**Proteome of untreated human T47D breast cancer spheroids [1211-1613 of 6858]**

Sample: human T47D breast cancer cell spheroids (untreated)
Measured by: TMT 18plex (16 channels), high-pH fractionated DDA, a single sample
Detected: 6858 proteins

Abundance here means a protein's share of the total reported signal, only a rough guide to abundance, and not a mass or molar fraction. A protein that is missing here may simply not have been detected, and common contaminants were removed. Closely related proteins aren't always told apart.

HNRNPF  0.017%
ACTR1A  0.017%
SLC25A20  0.017%
RAB3GAP2  0.017%
ACADSB  0.017%
ACOT7  0.017%
TSN  0.017%
TRNT1  0.017%
LARP4B  0.017%
XAB2  0.017%
SET  0.017%
SEC61A1  0.017%
ASCC3  0.017%
BMS1  0.017%
ARRB1  0.017%
SGTA  0.017%
CNN3  0.017%
KDM3B  0.017%
CRIP2  0.017%
CTNNBL1  0.017%
ACADM  0.017%
TIPRL  0.017%
EIF4G3  0.017%
MESD  0.017%
DYNC1I2  0.017%
EIF3H  0.017%
PCBP2  0.017%
ARHGAP35  0.017%
COX5B  0.017%
FAHD1  0.017%
GATD3B  0.017%
GALE  0.017%
RPS17  0.017%
PCK2  0.017%
UFC1  0.017%
DDAH2  0.017%
NUP153  0.017%
ABCD3  0.017%
RAB35  0.017%
TOR1AIP1  0.017%
FTSJ3  0.017%
KDM1A  0.017%
EHD4  0.017%
MTCH2  0.017%
PLXNB2  0.017%
ZW10  0.017%
RFC4  0.017%
ATP13A1  0.017%
SHTN1  0.017%
HEXIM1  0.017%
ARHGEF1  0.017%
SCARB2  0.017%
PPP2R5D  0.017%
GOLGA3  0.016%
MACROH2A2  0.016%
NAPA  0.016%
ADRM1  0.016%
GRSF1  0.016%
LSM14A  0.016%
TACSTD2  0.016%
RPL18  0.016%
MAN1B1  0.016%
SFXN1  0.016%
PAFAH1B3  0.016%
KLC1  0.016%
ZC3H14  0.016%
DDRGK1  0.016%
RBM34  0.016%
PSMA6  0.016%
AHCTF1  0.016%
ZRANB2  0.016%
BAG3  0.016%
VPS25  0.016%
PSMD7  0.016%
AGR3  0.016%
UBE4A  0.016%
FARSA  0.016%
ZC3H15  0.016%
AIMP2  0.016%
TSG101  0.016%
L1RE1  0.016%
SH3GLB2  0.016%
IK  0.016%
PPP1CA  0.016%
DDX54  0.016%
TPX2  0.016%
FHL2  0.016%
COPG2  0.016%
EXOC7  0.016%
CLPX  0.016%
VPS45  0.016%
THOP1  0.016%
NAA25  0.016%
ROCK2  0.016%
TCEA1  0.016%
RFC5  0.016%
CISD1  0.016%
MCCC1  0.016%
CSK  0.016%
SPTLC2  0.016%
DNASE2  0.016%
TTC39A  0.016%
NDRG3  0.016%
GYS1  0.016%
PTGES2  0.016%
PTPRF  0.016%
ZFR  0.016%
U2SURP  0.016%
RPL18A  0.016%
JPT1  0.016%
PFDN6  0.016%
DENR  0.016%
ARL6IP5  0.016%
SUPT5H  0.016%
EFHD2  0.016%
PCCA  0.015%
VPS26A  0.015%
POLR2A  0.015%
ARPC5L  0.015%
THUMPD1  0.015%
CHMP1A  0.015%
PRMT1  0.015%
ATP2B1  0.015%
RUFY1  0.015%
ACAT2  0.015%
ALYREF  0.015%
DECR1  0.015%
VCPIP1  0.015%
SETD3  0.015%
RPS20  0.015%
ARPC5  0.015%
FDPS  0.015%
TSTD1  0.015%
WDR55  0.015%
NDUFV1  0.015%
KLC2  0.015%
CMTR1  0.015%
NUDCD1  0.015%
RBM12B  0.015%
C11orf54  0.015%
HNRNPH3  0.015%
DDX50  0.015%
S100A13  0.015%
UBL4A  0.015%
ZMAT2  0.015%
SLC27A4  0.015%
MVD  0.015%
ANO10  0.015%
PPP1CC  0.015%
NUFIP2  0.015%
MRPL39  0.015%
NAGK  0.015%
TPP1  0.015%
PTK2  0.015%
SMCHD1  0.015%
PPP2R2A  0.015%
EXOC3  0.015%
TOMM40  0.015%
AK3  0.015%
TMED7  0.015%
MCTS1  0.015%
SMARCA4  0.015%
WBP2  0.015%
SLIRP  0.015%
ADSS2  0.015%
PIGS  0.015%
XPOT  0.015%
PPP1R2  0.015%
NBN  0.015%
CPSF6  0.015%
FAM120A  0.015%
NUP160  0.015%
RELA  0.015%
NAP1L4  0.015%
CEBPZ  0.015%
CCDC124  0.015%
THYN1  0.015%
ACAP2  0.015%
WBP11  0.015%
KCTD3  0.015%
CIRBP  0.015%
SRM  0.015%
TIAL1  0.015%
PML  0.015%
PFKFB2  0.015%
GGT1  0.015%
RPRD1B  0.015%
HDAC1  0.015%
RP2  0.015%
RBM39  0.015%
NCBP1  0.015%
FLOT2  0.015%
NOP2  0.015%
SEL1L  0.015%
KYNU  0.015%
RBM22  0.015%
ERO1A  0.015%
NLN  0.015%
SRSF11  0.015%
HINT1  0.015%
CRKL  0.015%
DDX24  0.015%
UFD1  0.014%
SNRPG  0.014%
SCRN1  0.014%
CASK  0.014%
UBE2I  0.014%
IDH3A  0.014%
MRPS5  0.014%
HMGB2  0.014%
PSPH  0.014%
ERGIC1  0.014%
WDHD1  0.014%
STRBP  0.014%
CLPB  0.014%
YWHAG  0.014%
PSMA2  0.014%
TBC1D15  0.014%
BLMH  0.014%
PLCB3  0.014%
PSMD8  0.014%
CSRP1  0.014%
APLP2  0.014%
SEC63  0.014%
SNX1  0.014%
PFAS  0.014%
EIF3G  0.014%
MYO1B  0.014%
ATXN10  0.014%
THOC2  0.014%
GPKOW  0.014%
AKR7A2  0.014%
HMOX2  0.014%
CHMP2B  0.014%
FAM50A  0.014%
MYCBP  0.014%
MDC1  0.014%
UCHL5  0.014%
KIFBP  0.014%
SCAMP3  0.014%
NDUFB10  0.014%
IPO4  0.014%
PBRM1  0.014%
STX3  0.014%
TBCE  0.014%
XPO7  0.014%
NUCKS1  0.014%
PEG10  0.014%
HTATSF1  0.014%
NXF1  0.014%
SYNGR2  0.014%
PCM1  0.014%
PLAA  0.014%
DHX30  0.014%
MVK  0.014%
HMGN1  0.014%
ARPC4  0.014%
RTRAF  0.014%
ARFIP2  0.014%
MAN2B1  0.014%
RPL34  0.014%
PTGR2  0.014%
ECE1  0.014%
MOGS  0.014%
PTPN23  0.014%
PRKAG1  0.014%
SSH3  0.014%
NCAPG  0.014%
NUDT5  0.014%
CARS1  0.014%
RRP15  0.014%
CPNE1  0.014%
PNPT1  0.014%
FERMT2  0.014%
FAF2  0.014%
DIS3  0.014%
CSNK1A1  0.014%
SERPINB6  0.014%
UBE2V2  0.014%
CAPNS1  0.014%
PPP6C  0.014%
STX5  0.014%
IPO11  0.014%
HMGCL  0.014%
FNBP1L  0.014%
MRPS31  0.013%
DAAM1  0.013%
GBA1  0.013%
PLCG1  0.013%
GMDS  0.013%
BROX  0.013%
CENPF  0.013%
MMS19  0.013%
NDUFAB1  0.013%
SMARCD2  0.013%
SORL1  0.013%
SAMHD1  0.013%
MTR  0.013%
LGALS3  0.013%
HMGCS1  0.013%
NEMF  0.013%
PBXIP1  0.013%
REXO2  0.013%
DOCK7  0.013%
FBXO22  0.013%
TUBB  0.013%
UACA  0.013%
PDCD10  0.013%
MYO18A  0.013%
ISOC1  0.013%
PPFIA1  0.013%
NEU1  0.013%
RPL27  0.013%
GTF2F2  0.013%
GSTM2  0.013%
ITPR2  0.013%
CDK11B  0.013%
MRPS7  0.013%
PREP  0.013%
KIF13B  0.013%
PTGES  0.013%
PRKAA1  0.013%
DPM1  0.013%
SELENBP1  0.013%
PARD6B  0.013%
ACSS1  0.013%
NAMPT  0.013%
SRP9  0.013%
RAP1B  0.013%
RPS29  0.013%
RETSAT  0.013%
INTS1  0.013%
GBE1  0.013%
TXN  0.013%
UBXN4  0.013%
VAT1  0.013%
GLO1  0.013%
U2AF2  0.013%
RAC1  0.013%
THBS1  0.013%
OPTN  0.013%
EIF3M  0.013%
NT5DC1  0.013%
CAB39  0.013%
TPD52L2  0.013%
SNAP29  0.013%
GSK3A  0.013%
MAPKAPK2  0.013%
XRCC1  0.013%
RSF1  0.013%
ATP1B3  0.013%
DAB2IP  0.013%
PRPS1  0.013%
NUP188  0.013%
PGP  0.013%
NIBAN1  0.013%
TFG  0.013%
DBN1  0.013%
KIAA1217  0.013%
SERPINA6  0.013%
ITGA2  0.013%
CPSF1  0.013%
RCN2  0.013%
PTGFRN  0.013%
PDHX  0.013%
MOB1B  0.013%
NCOA5  0.013%
TRIR  0.013%
TLN2  0.013%
AAMP  0.013%
CYB5A  0.013%
GPS1  0.013%
GAR1  0.013%
FDX1  0.013%
MRPL3  0.013%
RPS12  0.013%
UBR5  0.013%
G3BP2  0.013%
ANKHD1  0.013%
ILVBL  0.013%
NAA10  0.012%
NPC2  0.012%
CLIP1  0.012%
ZFPL1  0.012%
L2HGDH  0.012%
PPP4R3A  0.012%
FAH  0.012%
CHMP3  0.012%
CC2D1A  0.012%
HMGCS2  0.012%
RBM8A  0.012%
AKAP9  0.012%
PEA15  0.012%
UBE3A  0.012%
HECTD1  0.012%
STAM  0.012%
EXOC2  0.012%
GATAD2B  0.012%
LRSAM1  0.012%
ZNF638  0.012%
LYPLA1  0.012%
YME1L1  0.012%
PIGT  0.012%